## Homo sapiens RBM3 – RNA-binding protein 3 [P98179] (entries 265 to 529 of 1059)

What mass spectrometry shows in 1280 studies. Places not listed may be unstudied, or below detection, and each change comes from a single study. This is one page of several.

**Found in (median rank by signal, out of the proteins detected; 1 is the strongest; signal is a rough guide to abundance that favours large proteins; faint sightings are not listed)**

* Huh7 cells (Homo sapiens with Dengue virus) | rank 550 of 1800 (1 study)
* glioma stem cells | rank 1100 of 7000 (3 studies, 680 to 1900)
* gastric cancer cell lines | rank 1100 of 7500 (1 study)
* epidermis | rank 580 of 2100 (4 studies, 360 to 870)
* NCI-H292 cells | rank 990 of 6000 (1 study)
* ChiPS4 cells | rank 800 of 3900 (1 study)
* lentoid bodies | rank 1200 of 8700 (1 study)
* induced regulatory T cells | rank 770 of 3500 (1 study)
* OCI-AML5 cells | rank 1000 of 5900 (1 study)
* SKM-1 cells | rank 1000 of 6000 (1 study)
* astrocytes (Homo sapiens with Human immunodeficiency virus 1 with Severe acute respiratory syndrome coronavirus 2) | rank 980 of 5600 (1 study)
* muscle-tendon tissue | rank 720 of 3000 (1 study)
* pancreatic cancer cell lines | rank 780 of 3500 (1 study)
* SeAx cells | rank 780 of 3500 (1 study)
* subcutaneous adipose tissue | rank 800 of 3600 (2 studies, 650 to 950)
* organotypic epidermis | rank 1100 of 6700 (1 study)
* T47D cells | rank 820 of 3800 (7 studies, 520 to 1900)
* MDA-MB-436 cells | rank 540 of 1600 (1 study)
* SIG-M5 cells | rank 1000 of 5800 (1 study)
* CHME3 cells | rank 830 of 3800 (1 study)
* HEL cells | rank 1000 of 5500 (1 study)
* paraganglioma | rank 800 of 3500 (1 study)
* differentiated SH-SY5Y cells | rank 490 of 1300 (1 study)
* JSQ-3 cells | rank 780 of 3300 (1 study)
* TIG-3 cells | rank 1100 of 6700 (1 study)
* olfactory neuroepithelial cells | rank 740 of 2900 (1 study)
* Flp-In T-REx 293 cells | rank 1200 of 8300 (1 study)
* UM-UC-3 cells | rank 980 of 5200 (1 study)
* MIA PaCa-2 cells | rank 980 of 5200 (12 studies, middle half 660 to 1500)
* SK-N-SH cells (Homo sapiens with West Nile virus) | rank 780 of 3200 (1 study)
* SUP-T1 cells | rank 710 of 2700 (2 studies, 670 to 760)
* astrocytes (Homo sapiens with Severe acute respiratory syndrome coronavirus 2) | rank 1000 of 5600 (1 study)
* mesenchymal stem cells | rank 980 of 5100 (4 studies, 320 to 4100)
* COR-L24 cells | rank 1300 of 8500 (1 study)
* THP-1 macrophages | rank 950 of 4800 (9 studies, middle half 620 to 1000)
* dental pulp | rank 410 of 870 (1 study)
* Kasumi-1 cells | rank 1000 of 5200 (2 studies, 950 to 1100)
* H1792 cells | rank 760 of 2900 (1 study)
* ME-1 cells | rank 1100 of 5800 (1 study)
* HPB-ALL cells | rank 800 of 3200 (1 study)
* pancreatic tumor | rank 1000 of 5100 (4 studies, 680 to 3600)
* HCT116 cells | rank 1000 of 5100 (30 studies, middle half 740 to 1800)
* Calu-3 cells (Homo sapiens with Severe acute respiratory syndrome coronavirus 2) | rank 1200 of 7400 (4 studies, 660 to 3700)
* K562 cells | rank 1100 of 6000 (20 studies, middle half 570 to 2500)
* SK-N-SH cells (Homo sapiens with Japanese encephalitis virus) | rank 800 of 3200 (1 study)
* Huh7 cells (Homo sapiens with Severe acute respiratory syndrome coronavirus 2) | rank 1100 of 5900 (2 studies, 850 to 1300)
* HEK293T cells (Homo sapiens with Human immunodeficiency virus 1) | rank 400 of 800 (1 study)
* Capan-2 cells | rank 700 of 2400 (3 studies, 540 to 1000)
* MOLT-4 cells | rank 1000 of 5000 (1 study)
* iPSC-derived dopaminergic neurons | rank 1300 of 8800 (1 study)
* T-ALL cells | rank 990 of 4800 (2 studies, 330 to 1700)
* SUIT-2 cells | rank 690 of 2300 (2 studies, 640 to 740)
* monocyte-derived macrophages | rank 940 of 4300 (9 studies, middle half 600 to 1300)
* HepAD38 cells | rank 960 of 4400 (1 study)
* ascending colon | rank 690 of 2300 (1 study)
* pancreatic neuroendocrine neoplasm | rank 1200 of 7000 (1 study)
* MKL-1 cells (Homo sapiens with Merkel cell polyomavirus) | rank 910 of 3900 (1 study)
* A549 cells (Homo sapiens with Human adenovirus C serotype 5) | rank 1100 of 5600 (1 study)
* bone marrow stromal stem cells | rank 890 of 3700 (1 study)
* dermis | rank 730 of 2500 (2 studies, 280 to 1200)
* HPNE cells | rank 1000 of 4900 (1 study)
* cholangiocytes | rank 1300 of 7500 (1 study)
* LS174T cells | rank 1000 of 4700 (2 studies, 400 to 1600)
* VCaP cells | rank 1200 of 6300 (2 studies, 930 to 1400)
* leukemic stem/progenitor cells | rank 1300 of 7800 (1 study)
* Ishikawa cells | rank 1100 of 5400 (2 studies, 640 to 1500)
* intestine | rank 730 of 2400 (2 studies, 340 to 1100)
* cardiac organoids | rank 1100 of 5200 (2 studies, 630 to 1500)
* HPAC cells | rank 730 of 2400 (3 studies, 660 to 3300)
* fibroblasts | rank 1100 of 5700 (6 studies, 500 to 1900)
* NB1 cells | rank 1400 of 8300 (2 studies, 600 to 2100)
* AMO-1 cells | rank 940 of 3900 (2 studies, 470 to 1400)
* A431 cells | rank 1200 of 6200 (4 studies, 390 to 1600)
* iPSC-derived astrocytes | rank 1200 of 6900 (3 studies, 440 to 2500)
* HPAF-II cells | rank 790 of 2700 (3 studies, 320 to 2000)
* hCMEC/D3 cells | rank 1100 of 5500 (2 studies, 800 to 1500)
* Huh7 cells (Homo sapiens with SARS coronavirus) | rank 1200 of 6500 (1 study)
* cardiac fibroblasts | rank 860 of 3200 (2 studies, 740 to 980)
* aortic endothelial cells | rank 1200 of 6100 (2 studies, 440 to 2000)
* umbilical cord blood | rank 720 of 2200 (1 study)
* BT12 cells | rank 740 of 2400 (1 study)
* KYSE-270 cells | rank 1400 of 8300 (1 study)
* pelvis bone marrow | rank 1100 of 5500 (1 study)
* HEK293T cells (Homo sapiens with Human immunodeficiency virus 2) | rank 440 of 820 (1 study)
* BT-549 cells | rank 1200 of 5900 (4 studies, 530 to 1900)
* GAMG cells | rank 1300 of 7000 (2 studies, 940 to 1700)
* ML-2 cells | rank 1200 of 5800 (1 study)
* HL-60 cells | rank 1200 of 5400 (5 studies, 340 to 3300)
* Huh7 cells (Homo sapiens with MERS coronavirus) | rank 1300 of 6900 (1 study)
* HEK293T cells (Homo sapiens with Severe acute respiratory syndrome coronavirus 2) | rank 1100 of 5200 (1 study)
* U937 cells | rank 1200 of 5400 (6 studies, 420 to 4300)
* anterior lens capsule | rank 1200 of 5500 (1 study)
* SK-N-BE(2) cells | rank 1300 of 6600 (2 studies, 1100 to 1400)
* Mast97 cells | rank 1500 of 8700 (1 study)
* HaCaT cells | rank 900 of 3200 (8 studies, middle half 500 to 1500)
* HFFF-TERT fibroblasts (Homo sapiens with Vaccinia virus) | rank 1300 of 6900 (2 studies, 1200 to 1400)
* pericytes (Homo sapiens with Severe acute respiratory syndrome coronavirus 2) | rank 1300 of 6500 (1 study)
* Expi293F cells | rank 930 of 3400 (1 study)
* KM12 cells | rank 1200 of 5500 (2 studies, 250 to 2100)
* induced pluripotent stem cells | rank 1400 of 7200 (19 studies, middle half 1100 to 1800)
* RH36 cells | rank 1000 of 4300 (1 study)
* colorectal tumor | rank 1000 of 4000 (5 studies, 860 to 3600)
* SQ20B cells | rank 920 of 3200 (1 study)
* T cells | rank 990 of 3700 (7 studies, 300 to 1300)
* HFFF-TERT fibroblasts | rank 1300 of 6900 (2 studies, 1200 to 1500)
* liver sinusoidal endothelial cells | rank 1300 of 6800 (1 study)
* coronary artery endothelial cells | rank 1000 of 3900 (4 studies, 640 to 1400)
* dermal fibroblasts | rank 1200 of 5300 (10 studies, middle half 700 to 1500)
* PEER cells | rank 940 of 3400 (1 study)
* neuroblastoma cells | rank 1000 of 3800 (1 study)
* LN-18 cells | rank 780 of 2300 (1 study)
* WM-266-4 cells | rank 810 of 2500 (1 study)
* metastatic pancreatic ductal adenocarcinoma tumor | rank 1400 of 7000 (1 study)
* breast lobules | rank 500 of 900 (1 study)
* DKFZ-BT40 cells | rank 1200 of 5600 (1 study)
* LNCaP cells | rank 1300 of 6000 (7 studies, 330 to 2900)
* intermediate monocytes | rank 1100 of 4100 (1 study)
* pluripotent stem cells | rank 1300 of 5600 (1 study)
* prostate cancer organoids | rank 1400 of 7100 (1 study)
* SK-N-SH cells (Homo sapiens with Severe acute respiratory syndrome coronavirus 2) | rank 1100 of 4600 (1 study)
* pancreatic islets | rank 1100 of 4700 (3 studies, 520 to 2700)
* KGN cells | rank 1100 of 4100 (3 studies, 980 to 2500)
* bone marrow mesenchymal stromal cells | rank 1200 of 4800 (2 studies, 1100 to 1200)
* LN-229 cells | rank 900 of 2900 (1 study)
* heart left ventricle | rank 1300 of 5500 (3 studies, 1100 to 2600)
* HSMM-C3 cells | rank 1100 of 4100 (1 study)
* induced neurons | rank 1400 of 6400 (5 studies, 980 to 2800)
* MO3.13 cells | rank 700 of 1600 (3 studies, 70 to 1500)
* N/TERT keratinocytes | rank 1200 of 4700 (1 study)
* AGS cells | rank 1300 of 5300 (3 studies, 750 to 2000)
* lung | rank 1200 of 4700 (7 studies, 480 to 2200)
* HCT-15 cells | rank 1300 of 5900 (2 studies, 710 to 1900)
* U1 cells (Homo sapiens with Human immunodeficiency virus 1) | rank 1400 of 6400 (1 study)
* adrenal medulla | rank 860 of 2400 (1 study)
* induced hepatocytes | rank 1300 of 5900 (1 study)
* SET-2 cells | rank 1300 of 5900 (1 study)
* gingival fibroblasts (Homo sapiens with Human alphaherpesvirus 1) | rank 1300 of 5200 (1 study)
* ES-2 cells | rank 1200 of 4800 (1 study)
* TT cells | rank 1600 of 8100 (1 study)
* coronary artery smooth muscle cells | rank 1100 of 3600 (2 studies, 1000 to 1100)
* acute myeloid leukemia cells | rank 1200 of 4300 (1 study)
* KBM-7 cells | rank 1500 of 7500 (1 study)
* low-density neutrophils | rank 1000 of 3200 (1 study)
* colorectal cancer organoid cells | rank 1200 of 4700 (2 studies, 930 to 1500)
* naive pluripotent stem cells | rank 1200 of 4300 (1 study)
* cancer-associated fibroblasts | rank 1500 of 6700 (2 studies, 520 to 2400)
* SW480 cells | rank 1400 of 6500 (9 studies, middle half 960 to 1800)
* KMS-34 cells | rank 1200 of 4700 (1 study)
* type 1 skeletal muscle fibers | rank 780 of 1900 (1 study)
* thyroid | rank 790 of 1900 (1 study)
* RKO cells | rank 1200 of 4200 (7 studies, 840 to 2300)
* Caco-2 cells | rank 1200 of 4500 (7 studies, 320 to 3300)
* skull bone marrow | rank 1200 of 4300 (1 study)
* patient-derived tumoroids | rank 1500 of 6600 (1 study)
* DLD-1 cells | rank 1100 of 3800 (9 studies, middle half 980 to 1500)
* NB4 cells | rank 1300 of 4900 (2 studies, 1000 to 1500)
* MCF7 and T47D cells | rank 1600 of 7400 (1 study)
* SK-OV-3 cells | rank 1100 of 3900 (5 studies, 270 to 1900)
* brainstem organoids | rank 1000 of 3000 (1 study)
* colon mucosa | rank 1000 of 3300 (3 studies, 810 to 2600)
* pericytes (Homo sapiens with Human immunodeficiency virus 1 with Severe acute respiratory syndrome coronavirus 2) | rank 1500 of 6500 (1 study)
* MKN cells | rank 860 of 2200 (1 study)
* foreskin fibroblasts | rank 1000 of 3000 (3 studies, 340 to 2300)
* Hs68 cells | rank 620 of 1200 (1 study)
* jejunal enteroids | rank 1500 of 6700 (1 study)
* BxPC-3 cells | rank 1100 of 3300 (3 studies, 870 to 1100)
* PL45 cells | rank 930 of 2500 (1 study)
* intestinal organoid monolayers (Homo sapiens with microbial community) | rank 1500 of 6300 (1 study)
* PC-3 and PC-3M cells | rank 960 of 2600 (1 study)
* vertebra bone marrow | rank 1400 of 5400 (1 study)
* iPSC-derived neurons | rank 1600 of 6900 (5 studies, 390 to 3200)
* U2OS cells | rank 1300 of 4700 (19 studies, middle half 620 to 2000)
* LP-1 cells | rank 1700 of 8100 (1 study)
* liver metastasis | rank 1600 of 7000 (1 study)
* H1944 cells | rank 970 of 2700 (1 study)
* LNCaP AI cells | rank 1600 of 6700 (1 study)
* KM12L4a cells | rank 1400 of 5600 (1 study)
* urinary bladder | rank 1300 of 4600 (1 study)
* cerebral organoids | rank 1400 of 5400 (6 studies, 850 to 2400)
* bladder cancer cell lines | rank 1300 of 4900 (1 study)
* OVSAHO cells | rank 1300 of 5000 (1 study)
* fibroblasts (Homo sapiens with Human betaherpesvirus 5) | rank 1600 of 6900 (1 study)
* ventricular zone | rank 970 of 2600 (1 study)
* OVCAR-8 cells | rank 1500 of 6000 (3 studies, 850 to 3100)
* mature scar | rank 720 of 1400 (1 study)
* nasal epithelium ALI culture (Homo sapiens with Severe acute respiratory syndrome coronavirus 2) | rank 1300 of 4300 (1 study)
* trophoblast stem cells | rank 1400 of 5200 (2 studies, 880 to 1900)
* MUTZ-3 cells | rank 1200 of 4200 (1 study)
* proximal tubular epithelial cells | rank 1500 of 6400 (1 study)
* low-grade serous ovarian carcinoma cell lines | rank 1400 of 5500 (1 study)
* jejunal mucosa | rank 1600 of 6400 (1 study)
* GSC456 glioblastoma stem cells | rank 1600 of 7000 (1 study)
* nasal epithelium ALI culture | rank 1300 of 4300 (1 study)
* 1321N1 cells | rank 2000 of 11000 (1 study)
* chronic lymphocytic leukemia cells | rank 1200 of 3800 (3 studies)
* mammary gland | rank 600 of 950 (1 study)
* MAST109 cells | rank 1800 of 8700 (1 study)
* lung tumor | rank 1400 of 4700 (5 studies, 1000 to 3200)
* PSN1 cells | rank 1900 of 8900 (1 study)
* ovarian tumor | rank 1700 of 7300 (3 studies, 1700 to 1800)
* fibroblasts (Homo sapiens with human cytomegalovirus) | rank 1600 of 6600 (1 study)
* bone marrow leukemic blasts | rank 940 of 2200 (1 study)
* SK-N-BE(2) cells (Homo sapiens with Human alphaherpesvirus 3) | rank 1500 of 5600 (1 study)
* hTERT RPE-1 cells | rank 1600 of 6100 (2 studies, 670 to 2500)
* cultured cancer cells | rank 1900 of 8300 (1 study)
* SF188 cells | rank 1100 of 2800 (1 study)
* pancreatic duct-like organoids | rank 1500 of 5200 (2 studies, 1400 to 1500)
* hepatic stellate cells | rank 1600 of 6400 (1 study)
* A549 cells (Homo sapiens with Severe acute respiratory syndrome coronavirus 2) | rank 1300 of 4100 (4 studies, 220 to 1800)
* cortical neurons | rank 960 of 2200 (1 study)
* MCF10A cells | rank 1600 of 6300 (7 studies, 620 to 4300)
* HepG2 cells | rank 1700 of 6400 (18 studies, middle half 790 to 2800)
* N/TERT-1 keratinocytes | rank 1700 of 6900 (1 study)
* keratinocytes | rank 1300 of 4100 (6 studies, 590 to 2600)
* type 2 skeletal muscle fibers | rank 910 of 1900 (1 study)
* iPSC-derived midbrain dopaminergic neurons | rank 1700 of 6800 (2 studies, 1300 to 2100)
* bone marrow reticulocytes | rank 870 of 1700 (1 study)
* NCI-H838 cells | rank 1200 of 3100 (1 study)
* prostate | rank 1400 of 4700 (2 studies, 1300 to 1600)
* patient-derived glioblastoma cells | rank 1300 of 4100 (1 study)
* LGG275 astrocytoma cells | rank 1500 of 5300 (1 study)
* colorectal adenoma | rank 1500 of 5200 (2 studies, 1200 to 1800)
* kidney organoids | rank 1300 of 3800 (2 studies, 1300 to 1400)
* AC16 cells (Homo sapiens with Severe acute respiratory syndrome coronavirus 2) | rank 1400 of 4400 (1 study)
* SW1463 cells | rank 2000 of 8600 (1 study)
* peripheral blood leukemia cells | rank 1600 of 5600 (3 studies, 580 to 2200)
* glioblastoma stem cells | rank 1200 of 3400 (1 study)
* monocyte-derived dendritic cells | rank 980 of 2100 (1 study)
* myoblasts | rank 1100 of 2700 (2 studies, 950 to 1300)
* C-28/I2 cells | rank 1300 of 3800 (1 study)
* SCC61 cells | rank 1200 of 3300 (1 study)
* heart | rank 1400 of 4300 (2 studies, 1200 to 1700)
* AML cells | rank 1700 of 6000 (3 studies, 170 to 3700)
* IGROV1 cells | rank 1500 of 5200 (1 study)
* placental villi | rank 1200 of 3200 (1 study)
* exocrine pancreas | rank 1600 of 5800 (2 studies, 600 to 2700)
* iPSC-derived astrocytes (Homo sapiens with JC polyomavirus) | rank 1900 of 7600 (1 study)
* HK-2 cells (Homo sapiens with Severe acute respiratory syndrome coronavirus 2) | rank 1400 of 4300 (1 study)
* choroid plexus organoids | rank 1700 of 6300 (1 study)
* CFPAC-1 cells | rank 1000 of 2300 (1 study)
* astrocytes | rank 1400 of 4000 (3 studies, 670 to 1800)
* AML blasts | rank 1700 of 5800 (2 studies, 900 to 2400)
* skeletal muscle fibers | rank 940 of 1800 (2 studies, 830 to 1100)
* left ventricle | rank 1600 of 5000 (5 studies, 480 to 3200)
* kidney cortex | rank 1300 of 3600 (2 studies, 550 to 2100)
* femoral artery | rank 1300 of 3600 (1 study)
* alveolar type 2 epithelial cells | rank 1100 of 2600 (1 study)
* LPS141 cells | rank 1800 of 6600 (1 study)
* glomeruli | rank 1400 of 3800 (2 studies, 620 to 2100)
* iPSC-derived cardiomyocyte differentiation culture | rank 1500 of 4400 (1 study)
* luminal progenitor cells | rank 1700 of 5800 (1 study)
* bone marrow mesenchymal stem cells | rank 1400 of 4000 (3 studies, 370 to 1600)
* tear fluid | rank 1200 of 2700 (4 studies, 730 to 2000)
* SK-HEP-1 cells | rank 1400 of 3600 (1 study)
* placental villi (Homo sapiens with Zika virus) | rank 1300 of 3200 (1 study)
* myoblasts (Homo sapiens with Zika virus) | rank 1300 of 3300 (1 study)
* HMC3 cells | rank 2000 of 8100 (2 studies, 250 to 3800)
* peripheral blood leukocytes | rank 1400 of 4100 (1 study)
* iPSC-derived neural stem cells | rank 880 of 1500 (1 study)
* limbal epithelial stem cells | rank 1500 of 4100 (1 study)
* meibomian gland carcinoma cells | rank 1400 of 3800 (1 study)
* fibroblasts (Homo sapiens with Murine respirovirus) | rank 2000 of 7300 (1 study)
* meningioma | rank 1100 of 2100 (1 study)
* upper respiratory tract swabs (Homo sapiens with Severe acute respiratory syndrome coronavirus 2) | rank 800 of 1200 (1 study)
* 2102Ep cells | rank 1300 of 3200 (1 study)